Protein compartment assignments in human MRC-5 lung fibroblasts 48 hours after cytomegalovirus infection (1 to 343 of 1375)

This map covers MRC-5 human fetal lung fibroblasts two days after infection with human cytomegalovirus, when viral DNA replication is getting under way. Cell homogenates were fractionated by differential centrifugation. Proteins were assigned to organelles according to how closely their fractionation profiles matched those of known markers.

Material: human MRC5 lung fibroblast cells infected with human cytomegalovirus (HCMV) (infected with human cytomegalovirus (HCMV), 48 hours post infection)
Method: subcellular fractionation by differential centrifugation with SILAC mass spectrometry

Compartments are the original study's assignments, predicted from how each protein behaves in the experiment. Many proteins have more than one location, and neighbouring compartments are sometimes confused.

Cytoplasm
AIDA, Axin interactor, dorsalization-associated protein
ANXA1, Annexin A1
ANXA2, Annexin A2	UniProt's location: secreted and extracellular space
ANXA5, Annexin A5
ANXA6, Annexin A6
ARF1, ADP-ribosylation factor 1	UniProt's location: Golgi and synapse
ARHGDIA, Rho GDP-dissociation inhibitor 1
BASP1, Brain acid soluble protein 1	UniProt's location: cell membrane and cell projection
CAB39, Calcium-binding protein 39
CAP1, Adenylyl cyclase-associated protein 1	UniProt's location: cell membrane
CDC37, Hsp90 co-chaperone Cdc37
CFL1, Cofilin-1
CFL2, Cofilin-2
CHMP3, Charged multivesicular body protein 3
CLIC1, Chloride intracellular channel protein 1
CLIC4, Chloride intracellular channel protein 4
CNDP2, Cytosolic non-specific dipeptidase
CNN2, Calponin-2
CNN3, Calponin-3
COTL1, Coactosin-like protein
CRIP2, Cysteine-rich protein 2
CROCC, Rootletin
CSRP1, Cysteine and glycine-rich protein 1	UniProt's location: nucleus
CTTN, Src substrate cortactin
ECE1, Endothelin-converting enzyme 1	UniProt's location: cell membrane
EDIL3, EGF-like repeat and discoidin I-like domain-containing protein 3	UniProt's location: secreted
EEA1, Early endosome antigen 1
EHD1, EH domain-containing protein 1	UniProt's location: recycling endosome membrane and early endosome membrane
EHD4, EH domain-containing protein 4	UniProt's location: early endosome membrane and recycling endosome membrane
ENO1, Alpha-enolase
ESD, S-formylglutathione hydrolase
EZR, Ezrin
FERMT2, Fermitin family homolog 2
GDI2, Rab GDP dissociation inhibitor beta
GPI, Glucose-6-phosphate isomerase
GSTO1, Glutathione S-transferase omega-1
HGS, Hepatocyte growth factor-regulated tyrosine kinase substrate
LASP1, LIM and SH3 domain protein 1
LNPEP, Leucyl-cystinyl aminopeptidase	UniProt's location: cell membrane and secreted
MARCKS, Myristoylated alanine-rich C-kinase substrate
MARCKSL1, MARCKS-related protein
MSN, Moesin
NIBAN2, Protein Niban 2
PDLIM1, PDZ and LIM domain protein 1
PEBP1, Phosphatidylethanolamine-binding protein 1
PFN1, Profilin-1
PGAM1, Phosphoglycerate mutase 1
PGK1, Phosphoglycerate kinase 1
PLEKHO2, Pleckstrin homology domain-containing family O member 2
PLIN3, Perilipin-3
PLS3, Plastin-3
PPIA, Peptidyl-prolyl cis-trans isomerase A
PPP1R18, Phostensin
PRDX2, Peroxiredoxin-2
PRKAR2A, cAMP-dependent protein kinase type II-alpha regulatory subunit
PTMS, Parathymosin
RDX, Radixin
RHOA, Transforming protein RhoA
RSU1, Ras suppressor protein 1
S100A10, Protein S100-A10
S100A11, Protein S100-A11
SFN, 14-3-3 protein sigma
SH3BGRL3, SH3 domain-binding glutamic acid-rich-like protein 3
SLC38A2, Sodium-coupled neutral amino acid symporter 2	UniProt's location: cell membrane
SLC41A3, Solute carrier family 41 member 3	UniProt's location: mitochondrion
SNAP29, Synaptosomal-associated protein 29
SNX8, Sorting nexin-8	UniProt's location: early endosome membrane
STIP1, Stress-induced-phosphoprotein 1
TAGLN, Transgelin
TAGLN2, Transgelin-2
TAOK3, Serine/threonine-protein kinase TAO3
TFRC, Transferrin receptor protein 1	UniProt's location: cell membrane and melanosome
TMSB10, Thymosin beta-10
TP53I11, Tumor protein p53-inducible protein 11	UniProt's location: membrane
TPI1, Triosephosphate isomerase
TPM4, Tropomyosin alpha-4 chain
TRIM23, E3 ubiquitin-protein ligase TRIM23
TSPAN3, Tetraspanin-3	UniProt's location: membrane
TXN, Thioredoxin
UBE2L3, Ubiquitin-conjugating enzyme E2 L3
UBE2N, Ubiquitin-conjugating enzyme E2 N
VCL, Vinculin
WDFY1, WD repeat and FYVE domain-containing protein 1	UniProt's location: early endosome
WDR1, WD repeat-containing protein 1
YWHAB, 14-3-3 protein beta/alpha
YWHAE, 14-3-3 protein epsilon
YWHAG, 14-3-3 protein gamma
YWHAH, 14-3-3 protein eta
YWHAZ, 14-3-3 protein zeta/delta
ZDHHC5, Palmitoyltransferase ZDHHC5	UniProt's location: cell membrane and synapse

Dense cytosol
AARS1, Alanine--tRNA ligase, cytoplasmic
ABCF1, ATP-binding cassette sub-family F member 1
ACAP2, Arf-GAP with coiled-coil, ANK repeat and PH domain-containing protein 2	UniProt's location: cell membrane and endosome membrane
ACLY, ATP-citrate synthase
ACTC1, Actin, alpha cardiac muscle 1
ACTG1, Actin, cytoplasmic 2
ACTR1A, Alpha-centractin
ACTR2, Actin-related protein 2
ADH5, Alcohol dehydrogenase class-3
ADSS2, Adenylosuccinate synthetase isozyme 2
AHCY, Adenosylhomocysteinase
AK1, Adenylate kinase isoenzyme 1
AKR1C2, Aldo-keto reductase family 1 member C2
ANKFY1, Rabankyrin-5
APRT, Adenine phosphoribosyltransferase
ARHGAP1, Rho GTPase-activating protein 1
ARL3, ADP-ribosylation factor-like protein 3
ARPC1B, Actin-related protein 2/3 complex subunit 1B
ARPC3, Actin-related protein 2/3 complex subunit 3
ARPC5, Actin-related protein 2/3 complex subunit 5
ASNS, Asparagine synthetase [glutamine-hydrolyzing]
ATG4B, Cysteine protease ATG4B
ATIC, Bifunctional purine biosynthesis protein ATIC
BAG3, BAG family molecular chaperone regulator 3
BLVRA, Biliverdin reductase A
BOLA2, BolA-like protein 2
BZW1, eIF5-mimic protein 2
BZW2, eIF5-mimic protein 1
CAMK2D, Calcium/calmodulin-dependent protein kinase type II subunit delta	UniProt's location: cell membrane and sarcolemma
CAPN1, Calpain-1 catalytic subunit
CAPN2, Calpain-2 catalytic subunit
CAPNS1, Calpain small subunit 1
CARHSP1, Calcium-regulated heat-stable protein 1
CARS1, Cysteine--tRNA ligase, cytoplasmic
CBX3, Chromobox protein homolog 3	UniProt's location: nucleus
CCT2, T-complex protein 1 subunit beta
CCT3, T-complex protein 1 subunit gamma
CCT4, T-complex protein 1 subunit delta
CCT5, T-complex protein 1 subunit epsilon
CCT6A, T-complex protein 1 subunit zeta
CCT7, T-complex protein 1 subunit eta
CCT8, T-complex protein 1 subunit theta
CKB, Creatine kinase B-type
CLTA, Clathrin light chain A
CLTC, Clathrin heavy chain 1
COPA, Coatomer subunit alpha
COPB1, Coatomer subunit beta
COPB2, Coatomer subunit beta'
COPG1, Coatomer subunit gamma-1
COPS2, COP9 signalosome complex subunit 2
COPS6, COP9 signalosome complex subunit 6
COPZ1, Coatomer subunit zeta-1
CPNE1, Copine-1
CPNE3, Copine-3
CSE1L, Exportin-2
CSK, Tyrosine-protein kinase CSK
DCTN1, Dynactin subunit 1
DCTN3, Dynactin subunit 3
DDB1, DNA damage-binding protein 1
DKC1, H/ACA ribonucleoprotein complex subunit DKC1
DNAJA1, DnaJ homolog subfamily A member 1
DNAJA2, DnaJ homolog subfamily A member 2	UniProt's location: membrane
DNAJC7, DnaJ homolog subfamily C member 7
DNM1L, Dynamin-1-like protein
DNM2, Dynamin-2
DPYSL2, Dihydropyrimidinase-related protein 2
DSTN, Destrin
DYNC1H1, Cytoplasmic dynein 1 heavy chain 1
EEF1A1, Elongation factor 1-alpha 1
EEF1G, Elongation factor 1-gamma
EEF2, Elongation factor 2
EFHD2, EF-hand domain-containing protein D2	UniProt's location: membrane raft
EHD2, EH domain-containing protein 2
EIF3A, Eukaryotic translation initiation factor 3 subunit A
EIF3B, Eukaryotic translation initiation factor 3 subunit B
EIF3D, Eukaryotic translation initiation factor 3 subunit D
EIF3I, Eukaryotic translation initiation factor 3 subunit I
EIF3K, Eukaryotic translation initiation factor 3 subunit K
EIF3M, Eukaryotic translation initiation factor 3 subunit M
EIF4G1, Eukaryotic translation initiation factor 4 gamma 1
EIF4G2, Eukaryotic translation initiation factor 4 gamma 2
EIF5, Eukaryotic translation initiation factor 5
EIF5A, Eukaryotic translation initiation factor 5A-1
EIF6, Eukaryotic translation initiation factor 6
ELOB, Elongin-B	UniProt's location: nucleus
ELOC, Elongin-C	UniProt's location: nucleus
FAM114A1, Protein NOXP20
FAM98A, Protein FAM98A
FARSB, Phenylalanine--tRNA ligase beta subunit
FASN, Fatty acid synthase
FBLIM1, Filamin-binding LIM protein 1
FHL1, Four and a half LIM domains protein 1
FHL2, Four and a half LIM domains protein 2
FKBP4, Peptidyl-prolyl cis-trans isomerase FKBP4
FLNC, Filamin-C
FSCN1, Fascin
G6PD, Glucose-6-phosphate 1-dehydrogenase
GART, Trifunctional purine biosynthetic protein adenosine-3
GBE1, 1,4-alpha-glucan-branching enzyme
GBF1, Golgi-specific brefeldin A-resistance guanine nucleotide exchange factor 1
GCLM, Glutamate--cysteine ligase regulatory subunit
GET3, ATPase GET3
GET4, Golgi to ER traffic protein 4 homolog
GFPT1, Glutamine--fructose-6-phosphate aminotransferase [isomerizing] 1
GLRX3, Glutaredoxin-3
GPSM1, G-protein-signaling modulator 1
GSPT1, Eukaryotic peptide chain release factor GTP-binding subunit ERF3A
GSTM2, Glutathione S-transferase Mu 2
GSTM3, Glutathione S-transferase Mu 3
GSTP1, Glutathione S-transferase P
HBS1L, HBS1-like protein
HERC4, Probable E3 ubiquitin-protein ligase HERC4
HINT1, Adenosine 5'-monophosphoramidase HINT1
HSP90AB1, Heat shock protein HSP 90-beta
HSPA4, Heat shock 70 kDa protein 4
HSPB1, Heat shock protein beta-1
HSPH1, Heat shock protein 105 kDa
IFIT1, Antiviral innate immune response effector IFIT1
IFIT2, Interferon-induced protein with tetratricopeptide repeats 2
IFIT3, Interferon-induced protein with tetratricopeptide repeats 3
IFIT5, Interferon-induced protein with tetratricopeptide repeats 5	UniProt's location: cell projection and ruffle membrane
IGF2BP3, Insulin-like growth factor 2 mRNA-binding protein 3
IGFBP5, Insulin-like growth factor-binding protein 5
ILK, Scaffold protein ILK
IMPDH2, Inosine-5'-monophosphate dehydrogenase 2
IPO7, Importin-7
ISG15, Ubiquitin-like protein ISG15
KIF5B, Kinesin-1 heavy chain
KLC1, Kinesin light chain 1
KPNA2, Importin subunit alpha-1
KPNB1, Importin subunit beta-1
LARP1, La-related protein 1
MAGED2, Melanoma-associated antigen D2
MAP2K1, Dual specificity mitogen-activated protein kinase kinase 1
MAP2K2, Dual specificity mitogen-activated protein kinase kinase 2
MAP4, Microtubule-associated protein 4
MAPK1, Mitogen-activated protein kinase 1
MAPK3, Mitogen-activated protein kinase 3
MAT2A, S-adenosylmethionine synthase isoform type-2
MGLL, Monoglyceride lipase
MX1, Interferon-induced GTP-binding protein Mx1
MYD88, Myeloid differentiation primary response protein MyD88
MYLK, Myosin light chain kinase, smooth muscle
MYO1E, Unconventional myosin-Ie
NAA15, N-alpha-acetyltransferase 15, NatA auxiliary subunit
NAGK, N-acetyl-D-glucosamine kinase
NAP1L1, Nucleosome assembly protein 1-like 1
NME1, Nucleoside diphosphate kinase A
NME2, Nucleoside diphosphate kinase B
NNMT, Nicotinamide N-methyltransferase
NPM1, Nucleophosmin
NQO1, NAD(P)H dehydrogenase [quinone] 1
NRBP1, Nuclear receptor-binding protein
NRDC, Nardilysin	UniProt's location: mitochondrion and cell projection
NSF, Vesicle-fusing ATPase
NT5C2, Cytosolic purine 5'-nucleotidase
NUDT2, Bis(5'-nucleosyl)-tetraphosphatase [asymmetrical]
NUP93, Nuclear pore complex protein Nup93	UniProt's location: nucleus and nuclear pore complex
OTUB1, Ubiquitin thioesterase OTUB1
PAICS, Bifunctional phosphoribosylaminoimidazole carboxylase/phosphoribosylaminoimidazole succinocarboxamide synthetase
PALLD, Palladin
PAPSS2, Bifunctional 3'-phosphoadenosine 5'-phosphosulfate synthase 2
PCBP1, Poly(rC)-binding protein 1
PCNA, Proliferating cell nuclear antigen	UniProt's location: nucleus
PDCD6, Programmed cell death protein 6
PDLIM4, PDZ and LIM domain protein 4
PDLIM5, PDZ and LIM domain protein 5
PDLIM7, PDZ and LIM domain protein 7
PEA15, Astrocytic phosphoprotein PEA-15
PFKL, ATP-dependent 6-phosphofructokinase, liver type
PFKP, ATP-dependent 6-phosphofructokinase, platelet type
PFN2, Profilin-2
PGD, 6-phosphogluconate dehydrogenase, decarboxylating
PHGDH, D-3-phosphoglycerate dehydrogenase
PKM, Pyruvate kinase PKM
PPID, Peptidyl-prolyl cis-trans isomerase D
PPP1CB, Serine/threonine-protein phosphatase PP1-beta catalytic subunit
PPP2CA, Serine/threonine-protein phosphatase 2A catalytic subunit alpha isoform
PPP2R1A, Serine/threonine-protein phosphatase 2A 65 kDa regulatory subunit A alpha isoform
PPP3CB, Serine/threonine-protein phosphatase 2B catalytic subunit beta isoform
PRKAR1A, cAMP-dependent protein kinase type I-alpha regulatory subunit	UniProt's location: cell membrane
PRKCA, Protein kinase C alpha type
PSMA1, Proteasome subunit alpha type-1
PSMA3, Proteasome subunit alpha type-3
PSMA4, Proteasome subunit alpha type-4
PSMA5, Proteasome subunit alpha type-5
PSMA7, Proteasome subunit alpha type-7
PSMC3, 26S proteasome regulatory subunit 6A
PSMD1, 26S proteasome non-ATPase regulatory subunit 1
PSMD6, 26S proteasome non-ATPase regulatory subunit 6
PSMD7, 26S proteasome non-ATPase regulatory subunit 7
PTGES3, Prostaglandin E synthase 3
PYGB, Glycogen phosphorylase, brain form
QSOX2, Sulfhydryl oxidase 2	UniProt's location: membrane and secreted
RAB11FIP1, Rab11 family-interacting protein 1
RAD23B, UV excision repair protein RAD23 homolog B
RAN, GTP-binding nuclear protein Ran
RANBP1, Ran-specific GTPase-activating protein
RAP1GDS1, Rap1 GTPase-GDP dissociation stimulator 1
RHEB, GTP-binding protein Rheb
RHOC, Rho-related GTP-binding protein RhoC	UniProt's location: cell membrane and cleavage furrow
RIGI, Antiviral innate immune response receptor RIG-I
RNH1, Ribonuclease inhibitor
RPGRIP1, X-linked retinitis pigmentosa GTPase regulator-interacting protein 1	UniProt's location: cell projection and cilium
RPL28, Large ribosomal subunit protein eL28
RPL35, Large ribosomal subunit protein uL29
RPS24, Small ribosomal subunit protein eS24
RPS25, Small ribosomal subunit protein eS25
RPS3A, Small ribosomal subunit protein eS1
RPS4X, Small ribosomal subunit protein eS4, X isoform
RPS7, Small ribosomal subunit protein eS7
RPS8, Small ribosomal subunit protein eS8
RRM1, Ribonucleoside-diphosphate reductase large subunit
RUVBL2, RuvB-like 2
S100A6, Protein S100-A6
SBDS, Ribosome maturation protein SBDS
SCRN1, Secernin-1
SEC24D, Protein transport protein Sec24D
SEC31A, Protein transport protein Sec31A
SH3GLB1, Endophilin-B1
SMTN, Smoothelin
SNX1, Sorting nexin-1	UniProt's location: endosome membrane and Golgi
SNX18, Sorting nexin-18
SNX3, Sorting nexin-3
SRM, Spermidine synthase
SRP54, Signal recognition particle subunit SRP54
SRP68, Signal recognition particle subunit SRP68
SRP72, Signal recognition particle subunit SRP72
STAT2, Signal transducer and activator of transcription 2
STK10, Serine/threonine-protein kinase 10	UniProt's location: cell membrane
SUGT1, Protein SGT1 homolog
SYNCRIP, Heterogeneous nuclear ribonucleoprotein Q
TARS1, Threonine--tRNA ligase 1, cytoplasmic
TBCB, Tubulin-folding cofactor B
TCP1, T-complex protein 1 subunit alpha
TGFB1I1, Transforming growth factor beta-1-induced transcript 1 protein
TGFBI, Transforming growth factor-beta-induced protein ig-h3	UniProt's location: secreted and extracellular space
TGM2, Protein-glutamine gamma-glutamyltransferase 2
TIMP3, Metalloproteinase inhibitor 3	UniProt's location: secreted and extracellular space
TMEM263, Transmembrane protein 263	UniProt's location: membrane
TPT1, Translationally-controlled tumor protein
TRAPPC3, Trafficking protein particle complex subunit 3	UniProt's location: Golgi and endoplasmic reticulum
TRIM21, E3 ubiquitin-protein ligase TRIM21
TUBA1C, Tubulin alpha-1C chain
TUBB, Tubulin beta chain
TUBB2A, Tubulin beta-2A chain
TUBB3, Tubulin beta-3 chain
TUBB4B, Tubulin beta-4B chain
TUBB6, Tubulin beta-6 chain
TXNL1, Thioredoxin-like protein 1
UBA1, Ubiquitin-like modifier-activating enzyme 1
UBA6, Ubiquitin-like modifier-activating enzyme 6
UBE2D3, Ubiquitin-conjugating enzyme E2 D3	UniProt's location: cell membrane and endosome membrane

The endoplasmic reticulum class includes the collagen-processing machinery typical of fibroblasts: collagen alpha-2(I), the lysyl hydroxylase PLOD1 and FKBP9, together with signal peptidase. Several cytosolic enzymes and tRNA synthetases, such as CAD and IARS1, fall in the nuclear class, probably because large complexes co-sediment with nuclei, so single assignments there deserve caution.